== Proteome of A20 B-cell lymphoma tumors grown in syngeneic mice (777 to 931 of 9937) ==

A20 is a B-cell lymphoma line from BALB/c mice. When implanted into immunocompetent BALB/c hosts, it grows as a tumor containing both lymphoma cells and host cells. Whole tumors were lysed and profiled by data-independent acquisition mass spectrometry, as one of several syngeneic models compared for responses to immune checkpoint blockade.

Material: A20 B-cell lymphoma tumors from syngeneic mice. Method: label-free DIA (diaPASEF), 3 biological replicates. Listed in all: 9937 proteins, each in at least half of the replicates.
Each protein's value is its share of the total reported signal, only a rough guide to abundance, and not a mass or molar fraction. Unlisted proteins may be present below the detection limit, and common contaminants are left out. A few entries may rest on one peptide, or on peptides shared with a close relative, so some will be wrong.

gene,name,amount (%)
Acad9,"Complex I assembly factor ACAD9, mitochondrial",0.025
Pgrmc1,Membrane-associated progesterone receptor component 1,0.025
Rap1b,Ras-related protein Rap-1b,0.024
Ddx27,Probable ATP-dependent RNA helicase DDX27,0.024
Ube2i,SUMO-conjugating enzyme UBC9,0.024
Ppp1ca,Serine/threonine-protein phosphatase PP1-alpha catalytic subunit,0.024
Map1s,Microtubule-associated protein 1S,0.024
Hsd17b4,Peroxisomal multifunctional enzyme type 2,0.024
Fn1,Fibronectin,0.024
Rpa1,Replication protein A 70 kDa DNA-binding subunit,0.024
Cpne3,Copine-3,0.024
Hibadh,"3-hydroxyisobutyrate dehydrogenase, mitochondrial",0.024
Tln1,Talin-1,0.024
Rrp1,Ribosomal RNA processing protein 1 homolog A,0.024
Arl8b,ADP-ribosylation factor-like protein 8B,0.024
Rrm1,Ribonucleoside-diphosphate reductase large subunit,0.024
Vamp3,Vesicle-associated membrane protein 3,0.024
Hmox2,Heme oxygenase 2,0.024
Rpl9,Large ribosomal subunit protein uL6,0.024
Bax,Apoptosis regulator BAX,0.024
Mtcl1,Microtubule cross-linking factor 1,0.024
Nup43,Nucleoporin Nup43,0.024
Tm9sf4,Transmembrane 9 superfamily member 4,0.024
Got1,"Aspartate aminotransferase, cytoplasmic",0.024
Imp4,U3 small nucleolar ribonucleoprotein protein IMP4,0.024
Psme3,Proteasome activator complex subunit 3,0.024
Septin7,Septin-7,0.024
Ndufa10,"NADH dehydrogenase [ubiquinone] 1 alpha subcomplex subunit 10, mitochondrial",0.024
Tomm34,Mitochondrial import receptor subunit TOM34,0.024
Rpl36a,Large ribosomal subunit protein eL42,0.024
H2-DMb1,"Class II histocompatibility antigen, M beta 1 chain",0.024
Eif1,Eukaryotic translation initiation factor 1,0.024
Tm9sf3,Transmembrane 9 superfamily member 3,0.024
Uba2,SUMO-activating enzyme subunit 2,0.024
Abce1,ATP-binding cassette sub-family E member 1,0.024
Mcm4,DNA replication licensing factor MCM4,0.024
Gatm,"Glycine amidinotransferase, mitochondrial",0.024
Atp6v1g1,V-type proton ATPase subunit G 1,0.024
Srprb,Signal recognition particle receptor subunit beta,0.023
Ranbp2,E3 SUMO-protein ligase RanBP2,0.023
Anxa7,Annexin A7,0.023
Fcgr2,Low affinity immunoglobulin gamma Fc region receptor II,0.023
Hsph1,Heat shock protein 105 kDa,0.023
Rab14,Ras-related protein Rab-14,0.023
Sf1,Splicing factor 1,0.023
Scp2,Sterol carrier protein 2,0.023
Dstn,Destrin,0.023
Sh3bgrl,Adapter Sh3bgrl,0.023
Nhp2,H/ACA ribonucleoprotein complex subunit 2,0.023
Mcm6,DNA replication licensing factor MCM6,0.023
Mtpn,Myotrophin,0.023
Ndufb2,"NADH dehydrogenase [ubiquinone] 1 beta subcomplex subunit 2, mitochondrial",0.023
U2surp,U2 snRNP-associated SURP motif-containing protein,0.023
Cnpy2,Protein canopy homolog 2,0.023
Psmc2,26S proteasome regulatory subunit 7,0.023
Nktr,NK-tumor recognition protein,0.023
Nsdhl,"Sterol-4-alpha-carboxylate 3-dehydrogenase, decarboxylating",0.023
Snrnp40,U5 small nuclear ribonucleoprotein 40 kDa protein,0.023
Ptpa,Serine/threonine-protein phosphatase 2A activator,0.023
Rnpep,Aminopeptidase B,0.023
Map3k19,Mitogen-activated protein kinase kinase kinase 19,0.023
Rab18,Ras-related protein Rab-18,0.023
Des,Desmin,0.023
Eif3g,Eukaryotic translation initiation factor 3 subunit G,0.023
Snrpf,Small nuclear ribonucleoprotein F,0.023
Dhrs1,Dehydrogenase/reductase SDR family member 1,0.023
Glg1,Golgi apparatus protein 1,0.023
Sf3b6,Splicing factor 3B subunit 6,0.023
Strap,Serine-threonine kinase receptor-associated protein,0.023
Ndufa8,NADH dehydrogenase [ubiquinone] 1 alpha subcomplex subunit 8,0.023
Bop1,Ribosome biogenesis protein BOP1,0.023
Usp5,Ubiquitin carboxyl-terminal hydrolase 5,0.023
Serpinh1,Serpin H1,0.023
Adh5,Alcohol dehydrogenase class-3,0.023
Cptp,Ceramide-1-phosphate transfer protein,0.023
Hmgb1,High mobility group protein B1,0.023
Eif4g1,Eukaryotic translation initiation factor 4 gamma 1,0.023
Ddx47,Probable ATP-dependent RNA helicase DDX47,0.023
Uqcr10,Cytochrome b-c1 complex subunit 9,0.023
Sucla2,"Succinate--CoA ligase [ADP-forming] subunit beta, mitochondrial",0.022
H2-DMa,"Class II histocompatibility antigen, M alpha chain",0.022
Hat1,Histone acetyltransferase type B catalytic subunit,0.022
Ube2d3/Ube2d2,Ubiquitin-conjugating enzyme E2 D3,0.022
Dnaja1,DnaJ homolog subfamily A member 1,0.022
Pes1,Pescadillo homolog,0.022
Fkbp3,Peptidyl-prolyl cis-trans isomerase FKBP3,0.022
Idh3g,"Isocitrate dehydrogenase [NAD] subunit gamma 1, mitochondrial",0.022
Kit,Mast/stem cell growth factor receptor Kit,0.022
Itgal,Integrin alpha-L,0.022
Wars1,"Tryptophan--tRNA ligase, cytoplasmic",0.022
Calu,Calumenin,0.022
Cacybp,Calcyclin-binding protein,0.022
Psmc6,26S proteasome regulatory subunit 10B,0.022
Glo1,Lactoylglutathione lyase,0.022
Eif2s2,Eukaryotic translation initiation factor 2 subunit 2,0.022
Psmd13,26S proteasome non-ATPase regulatory subunit 13,0.022
Nsfl1c,NSFL1 cofactor p47,0.022
Trmt112,Multifunctional methyltransferase subunit TRM112-like protein,0.022
Tuba4a,Tubulin alpha-4A chain,0.022
Flna,Filamin-A,0.022
Gnas,Guanine nucleotide-binding protein G(s) subunit alpha isoforms short,0.022
Mta2,Metastasis-associated protein MTA2,0.022
Nans,N-acetylneuraminate-9-phosphate synthase,0.022
Dync1h1,Cytoplasmic dynein 1 heavy chain 1,0.022
Flnb,Filamin-B,0.022
Gtf2i,General transcription factor II-I,0.022
Nup88,Nuclear pore complex protein Nup88,0.022
Ndufs8,"NADH dehydrogenase [ubiquinone] iron-sulfur protein 8, mitochondrial",0.022
Tmx3,Protein disulfide-isomerase TMX3,0.022
Itgb1,Integrin beta-1,0.021
Napsa,Napsin-A,0.021
Csnk2b,Casein kinase II subunit beta,0.021
G6pdx,Glucose-6-phosphate 1-dehydrogenase X,0.021
Dek,Protein DEK,0.021
Gnai3,Guanine nucleotide-binding protein G(i) subunit alpha-3,0.021
Tsn,Translin,0.021
Man2a1,Alpha-mannosidase 2,0.021
Tra2a,Transformer-2 protein homolog alpha,0.021
Eif4e,Eukaryotic translation initiation factor 4E,0.021
Hdgfl2,Hepatoma-derived growth factor-related protein 2,0.021
St13,Hsc70-interacting protein,0.021
Nudt5,ADP-sugar pyrophosphatase,0.021
Tbl3,Transducin beta-like protein 3,0.021
Pafah1b1,Platelet-activating factor acetylhydrolase IB subunit beta,0.021
Surf4,Surfeit locus protein 4,0.021
Tmed2,Transmembrane emp24 domain-containing protein 2,0.021
Eloc,Elongin-C,0.021
Psph,Phosphoserine phosphatase,0.021
Cox7b,"Cytochrome c oxidase subunit 7B, mitochondrial",0.021
Apmap,Adipocyte plasma membrane-associated protein,0.021
Dock2,Dedicator of cytokinesis protein 2,0.021
Psmb9,Proteasome subunit beta type-9,0.021
Vat1,Synaptic vesicle membrane protein VAT-1 homolog,0.021
Apc2,Adenomatous polyposis coli protein 2,0.021
Rrp9,U3 small nucleolar RNA-interacting protein 2,0.021
Apoa2,Apolipoprotein A-II,0.021
Eif3l,Eukaryotic translation initiation factor 3 subunit L,0.021
Elmo1,Engulfment and cell motility protein 1,0.021
Shmt1,"Serine hydroxymethyltransferase, cytosolic",0.021
Psmd12,26S proteasome non-ATPase regulatory subunit 12,0.021
Mki67,Proliferation marker protein Ki-67,0.021
Eif3d,Eukaryotic translation initiation factor 3 subunit D,0.021
Derl1,Derlin-1,0.021
Bcl2l1,Bcl-2-like protein 1,0.021
Cdc5l,Cell division cycle 5-like protein,0.021
Atp6v1e1,V-type proton ATPase subunit E 1,0.021
Pum3,Pumilio homolog 3,0.021
Grpel1,"GrpE protein homolog 1, mitochondrial",0.021
Ezr,Ezrin,0.021
Acads,"Short-chain specific acyl-CoA dehydrogenase, mitochondrial",0.021
Utp18,U3 small nucleolar RNA-associated protein 18 homolog,0.021
Pi4ka,Phosphatidylinositol 4-kinase alpha,0.021
Eif3i,Eukaryotic translation initiation factor 3 subunit I,0.021
Pgls,6-phosphogluconolactonase,0.021
Yars1,"Tyrosine--tRNA ligase, cytoplasmic",0.02